Title: PBANKA_1416300, 40S ribosomal protein S19, putative in Plasmodium berghei

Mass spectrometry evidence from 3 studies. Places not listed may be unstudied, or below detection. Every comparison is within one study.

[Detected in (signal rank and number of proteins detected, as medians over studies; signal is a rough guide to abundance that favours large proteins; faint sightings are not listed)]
* zygotes — no. 320 of 1200 (1 study)
* schizonts — no. 710 of 1800 (1 study)

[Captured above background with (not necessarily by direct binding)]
* mCherry-PP1c pull-down vs wild-type control pull-down, in anti-RFP pull-downs from Plasmodium berghei ANKA schizonts: 2.6x (n=5)